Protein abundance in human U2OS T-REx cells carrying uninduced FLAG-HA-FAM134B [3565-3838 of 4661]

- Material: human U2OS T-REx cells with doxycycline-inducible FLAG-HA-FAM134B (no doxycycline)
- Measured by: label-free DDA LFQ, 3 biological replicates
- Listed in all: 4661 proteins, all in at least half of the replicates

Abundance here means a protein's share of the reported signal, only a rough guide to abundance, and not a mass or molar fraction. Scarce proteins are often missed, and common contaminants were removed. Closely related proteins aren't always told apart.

CNOT7 (CCR4-NOT transcription complex subunit 7): 7.8 ppm; NADK2 (NAD kinase 2, mitochondrial): 7.8 ppm; LAS1L (Ribosomal biogenesis protein LAS1L): 7.8 ppm; GATAD2A (Transcriptional repressor p66-alpha): 7.8 ppm; CADM4 (Cell adhesion molecule 4): 7.8 ppm; ARNT (Aryl hydrocarbon receptor nuclear translocator): 7.7 ppm; SFXN4 (Sideroflexin-4): 7.7 ppm; SAMD9 (Sterile alpha motif domain-containing protein 9): 7.7 ppm; TSEN34 (tRNA-splicing endonuclease subunit Sen34): 7.7 ppm; RNF126 (E3 ubiquitin-protein ligase RNF126): 7.7 ppm; LYPLAL1 (Lysophospholipase-like protein 1): 7.7 ppm; MPP7 (MAGUK p55 subfamily member 7): 7.7 ppm; ACTR5 (Actin-related protein 5): 7.6 ppm; NBAS (NBAS subunit of NRZ tethering complex): 7.6 ppm; ACOT13 (Acyl-coenzyme A thioesterase 13): 7.6 ppm; PHLDA3 (Pleckstrin homology-like domain family A member 3): 7.6 ppm; PRAME (Melanoma antigen preferentially expressed in tumors): 7.6 ppm; STK38 (Serine/threonine-protein kinase 38): 7.6 ppm; RALB (Ras-related protein Ral-B): 7.6 ppm; SYPL1 (Synaptophysin-like protein 1): 7.6 ppm; STX5 (Syntaxin-5): 7.6 ppm.
RABIF (Guanine nucleotide exchange factor MSS4): 7.6 ppm; PPIP5K2 (Inositol hexakisphosphate and diphosphoinositol-pentakisphosphate kinase 2): 7.6 ppm; TMED2 (Transmembrane emp24 domain-containing protein 2): 7.6 ppm; ARFIP2 (Arfaptin-2): 7.6 ppm; ANKRD13A (Ankyrin repeat domain-containing protein 13A): 7.6 ppm; MFN1 (Mitofusin-1): 7.6 ppm; POLR3E (DNA-directed RNA polymerase III subunit RPC5): 7.5 ppm; TIMM21 (Mitochondrial import inner membrane translocase subunit Tim21): 7.5 ppm; TSR2 (Pre-rRNA-processing protein TSR2 homolog): 7.5 ppm; PSTPIP2 (Proline-serine-threonine phosphatase-interacting protein 2): 7.5 ppm; CBL (E3 ubiquitin-protein ligase CBL): 7.5 ppm; RNF14 (E3 ubiquitin-protein ligase RNF14): 7.5 ppm; SYNJ2BP-COX16 (Cytochrome c oxidase assembly protein COX16 homolog, mitochondrial): 7.5 ppm; SMN1 (Survival motor neuron protein): 7.5 ppm; SLFN14 (Protein SLFN14): 7.5 ppm; PRKAR2B (cAMP-dependent protein kinase type II-beta regulatory subunit): 7.5 ppm; CHAC2 (Glutathione-specific gamma-glutamylcyclotransferase 2): 7.5 ppm; DDX54 (ATP-dependent RNA helicase DDX54): 7.5 ppm; GHITM (Growth hormone-inducible transmembrane protein): 7.5 ppm; MAP3K9 (Mitogen-activated protein kinase kinase kinase 9): 7.5 ppm; PTGR3 (Prostaglandin reductase 3): 7.5 ppm.
TAP1 (Antigen peptide transporter 1): 7.5 ppm; TNIP1 (TNFAIP3-interacting protein 1): 7.5 ppm; PALS1 (Protein PALS1): 7.5 ppm; GALT (Galactose-1-phosphate uridylyltransferase): 7.5 ppm; LRRC7 (Leucine-rich repeat-containing protein 7): 7.5 ppm; RIGI (Antiviral innate immune response receptor RIG-I): 7.5 ppm; PPOX (Protoporphyrinogen oxidase): 7.5 ppm; ASRGL1 (Isoaspartyl peptidase/L-asparaginase): 7.5 ppm; OTUD5 (OTU domain-containing protein 5): 7.4 ppm; ARR3 (Arrestin-C): 7.4 ppm; SASS6 (Spindle assembly abnormal protein 6 homolog): 7.4 ppm; MRPL9 (Large ribosomal subunit protein bL9m): 7.4 ppm; DPCD (Protein DPCD): 7.4 ppm; RPL36A (Large ribosomal subunit protein eL42): 7.4 ppm; PPP2R5C (Serine/threonine-protein phosphatase 2A 56 kDa regulatory subunit gamma isoform): 7.4 ppm; CDKAL1 (Threonylcarbamoyladenosine tRNA methylthiotransferase): 7.4 ppm; FBXO30 (F-box only protein 30): 7.4 ppm; ARF3 (ADP-ribosylation factor 3): 7.4 ppm; WDR55 (WD repeat-containing protein 55): 7.4 ppm; TAF2 (Transcription initiation factor TFIID subunit 2): 7.4 ppm; FTSJ1 (tRNA (cytidine(32)/guanosine(34)-2'-O)-methyltransferase): 7.4 ppm.
TUSC2 (Tumor suppressor candidate 2): 7.4 ppm; MPI (Mannose-6-phosphate isomerase): 7.4 ppm; TDP2 (Tyrosyl-DNA phosphodiesterase 2): 7.4 ppm; GID8 (Glucose-induced degradation protein 8 homolog): 7.4 ppm; GPR107 (Protein GPR107): 7.3 ppm; TMEM70 (Transmembrane protein 70, mitochondrial): 7.3 ppm; RGS10 (Regulator of G-protein signaling 10): 7.3 ppm; HINT3 (Adenosine 5'-monophosphoramidase HINT3): 7.3 ppm; ARGLU1 (Arginine and glutamate-rich protein 1): 7.3 ppm; BLOC1S2 (Biogenesis of lysosome-related organelles complex 1 subunit 2): 7.3 ppm; NMI (N-myc-interactor): 7.3 ppm; LIPA (Lysosomal acid lipase/cholesteryl ester hydrolase): 7.3 ppm; TAX1BP3 (Tax1-binding protein 3): 7.3 ppm; TCEAL2 (Transcription elongation factor A protein-like 2): 7.3 ppm; ELP5 (Elongator complex protein 5): 7.3 ppm; RPS4Y2 (Small ribosomal subunit protein eS4, Y isoform 2): 7.3 ppm; ZNHIT6 (Box C/D snoRNA protein 1): 7.3 ppm; HIRIP3 (HIRA-interacting protein 3): 7.3 ppm; SSR3 (Translocon-associated protein subunit gamma): 7.2 ppm; CDKN3 (Cyclin-dependent kinase inhibitor 3): 7.2 ppm; ZC3H18 (Zinc finger CCCH domain-containing protein 18): 7.2 ppm.
MICU2 (Calcium uptake protein 2, mitochondrial): 7.2 ppm; PIK3CD (Phosphatidylinositol 4,5-bisphosphate 3-kinase catalytic subunit delta isoform): 7.2 ppm, detected in 2 of 3; GUK1 (Guanylate kinase): 7.2 ppm; PRR14L (Protein PRR14L): 7.2 ppm; CDK16 (Cyclin-dependent kinase 16): 7.2 ppm; DCP1A (mRNA-decapping enzyme 1A): 7.2 ppm; FIBP (Acidic fibroblast growth factor intracellular-binding protein): 7.2 ppm; WASL (Actin nucleation-promoting factor WASL): 7.2 ppm; BSDC1 (BSD domain-containing protein 1): 7.2 ppm; TTF2 (Transcription termination factor 2): 7.2 ppm; MRPS18C (Small ribosomal subunit protein bS18m): 7.2 ppm; DOCK1 (Dedicator of cytokinesis protein 1): 7.2 ppm; HEATR1 (HEAT repeat-containing protein 1): 7.2 ppm; POGLUT2 (Protein O-glucosyltransferase 2): 7.1 ppm; ADPGK (ADP-dependent glucokinase): 7.1 ppm; NSMCE2 (E3 SUMO-protein ligase NSE2): 7.1 ppm; PPP1R11 (E3 ubiquitin-protein ligase PPP1R11): 7.1 ppm; TMEM30A/TMEM30B (Cell cycle control protein 50A): 7.1 ppm; NRF1 (Nuclear respiratory factor 1): 7.1 ppm; BBS9 (Protein PTHB1): 7.1 ppm; BCKDHA (2-oxoisovalerate dehydrogenase subunit alpha, mitochondrial): 7.1 ppm.
TXNDC15 (Thioredoxin domain-containing protein 15): 7.1 ppm; ALDH1A2 (Retinal dehydrogenase 2): 7.1 ppm; URI1 (Unconventional prefoldin RPB5 interactor 1): 7.1 ppm; REEP4 (Receptor expression-enhancing protein 4): 7.1 ppm; RBMS1 (RNA-binding motif, single-stranded-interacting protein 1): 7.1 ppm; AVL9 (Late secretory pathway protein AVL9 homolog): 7.1 ppm; MGAT2 (Alpha-1,6-mannosyl-glycoprotein 2-beta-N-acetylglucosaminyltransferase): 7.1 ppm; LRRC42 (Leucine-rich repeat-containing protein 42): 7.1 ppm; SYNGR2 (Synaptogyrin-2): 7.1 ppm; MRPL34 (Large ribosomal subunit protein bL34m): 7.1 ppm; CPS1 (Carbamoyl-phosphate synthase [ammonia], mitochondrial): 7.1 ppm; STIM1 (Stromal interaction molecule 1): 7 ppm; GRPEL2 (GrpE protein homolog 2, mitochondrial): 7 ppm; UTP25 (U3 small nucleolar RNA-associated protein 25 homolog): 7 ppm; RINT1 (RAD50-interacting protein 1): 7 ppm; CLASRP (CLK4-associating serine/arginine rich protein): 7 ppm; PRPF39 (Pre-mRNA-processing factor 39): 7 ppm; CHD8 (Chromodomain-helicase-DNA-binding protein 8): 7 ppm; SCAF8 (SR-related and CTD-associated factor 8): 7 ppm; ALG5 (Dolichyl-phosphate beta-glucosyltransferase): 7 ppm; SP1 (Transcription factor Sp1): 6.9 ppm.
PTAR1 (Protein prenyltransferase alpha subunit repeat-containing protein 1): 6.9 ppm; TMEM14C (Transmembrane protein 14C): 6.9 ppm; CCND2 (G1/S-specific cyclin-D2): 6.9 ppm; DDX55 (ATP-dependent RNA helicase DDX55): 6.9 ppm; PANX1 (Pannexin-1): 6.9 ppm; GABARAP (Gamma-aminobutyric acid receptor-associated protein): 6.9 ppm; ZNF638 (Zinc finger protein 638): 6.9 ppm; BCS1L (Mitochondrial chaperone BCS1): 6.9 ppm; USP32 (Ubiquitin carboxyl-terminal hydrolase 32): 6.8 ppm; MEF2D (Myocyte-specific enhancer factor 2D): 6.8 ppm; MRPL35 (Large ribosomal subunit protein bL35m): 6.8 ppm; GTF2H2C/GTF2H2 (General transcription factor IIH subunit 2-like protein): 6.8 ppm; ALKBH1 (Nucleic acid dioxygenase ALKBH1): 6.8 ppm; NEIL2 (Endonuclease 8-like 2): 6.8 ppm; SETD7 (Histone-lysine N-methyltransferase SETD7): 6.8 ppm; CDC45 (Cell division control protein 45 homolog): 6.8 ppm; SCRN3 (Secernin-3): 6.8 ppm; MYO1E (Unconventional myosin-Ie): 6.8 ppm; NDUFAF7 (Protein arginine methyltransferase NDUFAF7, mitochondrial): 6.8 ppm; PCYT2 (Ethanolamine-phosphate cytidylyltransferase): 6.8 ppm; OCLN (Occludin): 6.8 ppm.
C17orf75 (Protein Njmu-R1): 6.8 ppm; NECAP2 (Adaptin ear-binding coat-associated protein 2): 6.7 ppm; CAMSAP2 (Calmodulin-regulated spectrin-associated protein 2): 6.7 ppm; NDUFS5 (NADH dehydrogenase [ubiquinone] iron-sulfur protein 5): 6.7 ppm; GFM2 (Ribosome-releasing factor 2, mitochondrial): 6.7 ppm; OXSM (3-oxoacyl-[acyl-carrier-protein] synthase, mitochondrial): 6.7 ppm; FOXK2 (Forkhead box protein K2): 6.7 ppm; PKN1 (Serine/threonine-protein kinase N1): 6.7 ppm; PIP4K2B (Phosphatidylinositol 5-phosphate 4-kinase type-2 beta): 6.7 ppm; KIF14 (Kinesin-like protein KIF14): 6.7 ppm; PIK3R4 (Phosphoinositide 3-kinase regulatory subunit 4): 6.7 ppm; CRNN (Cornulin): 6.7 ppm; PTK7 (Inactive tyrosine-protein kinase 7): 6.7 ppm; RAD1 (Cell cycle checkpoint protein RAD1): 6.7 ppm; ICE2 (Little elongation complex subunit 2): 6.7 ppm; MT1X/MT1G (Metallothionein-1X): 6.7 ppm; GSK3A (Glycogen synthase kinase-3 alpha): 6.6 ppm; MSRA (Mitochondrial peptide methionine sulfoxide reductase): 6.6 ppm; GAGE2E/GAGE12F/GAGE12I/… (G antigen 2E): 6.6 ppm; TLN2 (Talin-2): 6.6 ppm; TMEM33 (Transmembrane protein 33): 6.6 ppm.
CCN1 (CCN family member 1): 6.6 ppm; ACSF2 (Medium-chain acyl-CoA ligase ACSF2, mitochondrial): 6.6 ppm; PDRG1 (p53 and DNA damage-regulated protein 1): 6.6 ppm; NFYC (Nuclear transcription factor Y subunit gamma): 6.6 ppm; NDE1/NDEL1 (Nuclear distribution protein nudE homolog 1): 6.6 ppm; TRUB2 (Pseudouridylate synthase TRUB2, mitochondrial): 6.6 ppm; AASS (Alpha-aminoadipic semialdehyde synthase, mitochondrial): 6.6 ppm; ADAR (Double-stranded RNA-specific adenosine deaminase): 6.6 ppm; SLC38A2 (Sodium-coupled neutral amino acid symporter 2): 6.5 ppm; VPS11 (Vacuolar protein sorting-associated protein 11 homolog): 6.5 ppm; FKBP5 (Peptidyl-prolyl cis-trans isomerase FKBP5): 6.5 ppm; CD2BP2 (CD2 antigen cytoplasmic tail-binding protein 2): 6.5 ppm; VIPAS39 (Spermatogenesis-defective protein 39 homolog): 6.5 ppm; PLEKHO2 (Pleckstrin homology domain-containing family O member 2): 6.5 ppm; NDUFA8 (NADH dehydrogenase [ubiquinone] 1 alpha subcomplex subunit 8): 6.5 ppm; RBM7 (RNA-binding protein 7): 6.5 ppm; CUEDC2 (CUE domain-containing protein 2): 6.5 ppm; DPH1 (2-(3-amino-3-carboxypropyl)histidine synthase subunit 1): 6.5 ppm; MKKS (Alternative protein MKKS): 6.5 ppm; ELOVL5 (Very long chain fatty acid elongase 5): 6.4 ppm; SIRT1 (NAD-dependent protein deacetylase sirtuin-1): 6.4 ppm.
PAAF1 (Proteasomal ATPase-associated factor 1): 6.4 ppm; COL4A2 (Collagen alpha-2(IV) chain): 6.4 ppm; TGFB1I1 (Transforming growth factor beta-1-induced transcript 1 protein): 6.4 ppm; ARHGAP5 (Rho GTPase-activating protein 5): 6.4 ppm; SIPA1 (Signal-induced proliferation-associated protein 1): 6.4 ppm; GPN3 (GPN-loop GTPase 3): 6.4 ppm; PAXX (Protein PAXX): 6.4 ppm; RAP2C (Ras-related protein Rap-2c): 6.4 ppm; GPATCH11 (G patch domain-containing protein 11): 6.4 ppm; STK3 (Serine/threonine-protein kinase 3): 6.4 ppm; CENPH (Centromere protein H): 6.3 ppm; RAPH1 (Ras-associated and pleckstrin homology domains-containing protein 1): 6.3 ppm; NFIC (Nuclear factor 1 C-type): 6.3 ppm; STARD13 (StAR-related lipid transfer protein 13): 6.3 ppm; GON7 (EKC/KEOPS complex subunit GON7): 6.3 ppm, detected in 2 of 3; PNPLA6 (Patatin-like phospholipase domain-containing protein 6): 6.3 ppm; RANBP9 (Ran-binding protein 9): 6.3 ppm; TRAPPC6B (Trafficking protein particle complex subunit 6B): 6.3 ppm; RASAL2 (Ras GTPase-activating protein nGAP): 6.3 ppm; DESI1 (Desumoylating isopeptidase 1): 6.3 ppm; TBC1D9B (TBC1 domain family member 9B): 6.3 ppm.
NRGN (Neurogranin): 6.3 ppm; LAMTOR3 (Ragulator complex protein LAMTOR3): 6.3 ppm; LHPP (Phospholysine phosphohistidine inorganic pyrophosphate phosphatase): 6.2 ppm; CTR9 (RNA polymerase-associated protein CTR9 homolog): 6.2 ppm; WDR33 (pre-mRNA 3' end processing protein WDR33): 6.2 ppm; CTH (Cystathionine gamma-lyase): 6.2 ppm; ATG12 (Ubiquitin-like protein ATG12): 6.2 ppm; ISY1 (Pre-mRNA-splicing factor ISY1 homolog): 6.2 ppm; METTL15 (12S rRNA N(4)-cytidine methyltransferase METTL15): 6.2 ppm; GFER (FAD-linked sulfhydryl oxidase ALR): 6.2 ppm; NCBP2AS2 (Protein NCBP2AS2): 6.2 ppm; UBE2E3 (Ubiquitin-conjugating enzyme E2 E3): 6.2 ppm; KICS2 (KICSTOR subunit 2): 6.2 ppm; ARHGEF40 (Rho guanine nucleotide exchange factor 40): 6.2 ppm; COG5 (Conserved oligomeric Golgi complex subunit 5): 6.2 ppm; NDN (Necdin): 6.2 ppm; CISD3 (CDGSH iron-sulfur domain-containing protein 3, mitochondrial): 6.1 ppm; RPP38 (Ribonuclease P protein subunit p38): 6.1 ppm; DCAF8L2 (DDB1- and CUL4-associated factor 8-like protein 2): 6.1 ppm; PI4KB (Phosphatidylinositol 4-kinase beta): 6.1 ppm; MRGBP (MRG/MORF4L-binding protein): 6.1 ppm.
SEPTIN6 (Septin-6): 6.1 ppm; TTPAL (Alpha-tocopherol transfer protein-like): 6.1 ppm; ATG4B (Cysteine protease ATG4B): 6.1 ppm; TRRAP (Transformation/transcription domain-associated protein): 6.1 ppm; FAM118B (Protein FAM118B): 6.1 ppm; ZNF598 (E3 ubiquitin-protein ligase ZNF598): 6.1 ppm; EMC10 (ER membrane protein complex subunit 10): 6.1 ppm; KYAT1 (Kynurenine--oxoglutarate transaminase 1): 6.1 ppm; ENPP4 (Bis(5'-adenosyl)-triphosphatase ENPP4): 6.1 ppm; PCNT (Pericentrin): 6 ppm, detected in 2 of 3; COX7A2 (Cytochrome c oxidase subunit 7A2, mitochondrial): 6 ppm; CCNA2 (Cyclin-A2): 6 ppm; CIAO3 (Cytosolic iron-sulfur assembly component 3): 6 ppm; SNX9 (Sorting nexin-9): 6 ppm; NCK1 (SH2/SH3 adapter protein NCK1): 6 ppm; UBE4A (Ubiquitin conjugation factor E4 A): 6 ppm; TUSC3 (Dolichyl-diphosphooligosaccharide--protein glycosyltransferase subunit TUSC3): 6 ppm, detected in 2 of 3; TRIP12 (E3 ubiquitin-protein ligase TRIP12): 6 ppm; DPY19L1 (Protein C-mannosyl-transferase DPY19L1): 6 ppm; ATP6AP1 (V-type proton ATPase subunit S1): 6 ppm; PTS (6-pyruvoyl tetrahydrobiopterin synthase): 6 ppm.
TAP2 (Antigen peptide transporter 2): 6 ppm; TIMP1 (Metalloproteinase inhibitor 1): 6 ppm; ATPAF1 (ATP synthase mitochondrial F1 complex assembly factor 1): 6 ppm; MLKL (Mixed lineage kinase domain-like protein): 6 ppm; RABL3 (Rab-like protein 3): 6 ppm; BNIP1 (Vesicle transport protein SEC20): 5.9 ppm; TMEM256 (Transmembrane protein 256): 5.9 ppm; ODR4 (Protein odr-4 homolog): 5.9 ppm; SETD3 (Actin-histidine N-methyltransferase): 5.9 ppm; PIAS4 (E3 SUMO-protein ligase PIAS4): 5.9 ppm; HAUS6 (HAUS augmin-like complex subunit 6): 5.9 ppm; CLK3 (Dual specificity protein kinase CLK3): 5.9 ppm; MTMR2 (Phosphatidylinositol-3,5-bisphosphate 3-phosphatase MTMR2): 5.9 ppm; TOR1A (Torsin-1A): 5.9 ppm; TOP2A (DNA topoisomerase 2-alpha): 5.9 ppm; MEA1 (Male-enhanced antigen 1): 5.9 ppm; TMEM11 (Transmembrane protein 11, mitochondrial): 5.9 ppm; SAMD4A (Protein Smaug homolog 1): 5.8 ppm; DHRS11 (Dehydrogenase/reductase SDR family member 11): 5.8 ppm, detected in 2 of 3; PLCD1 (1-phosphatidylinositol 4,5-bisphosphate phosphodiesterase delta-1): 5.8 ppm; NCBP2 (Nuclear cap-binding protein subunit 2): 5.8 ppm.
ATPAF2 (ATP synthase mitochondrial F1 complex assembly factor 2): 5.7 ppm.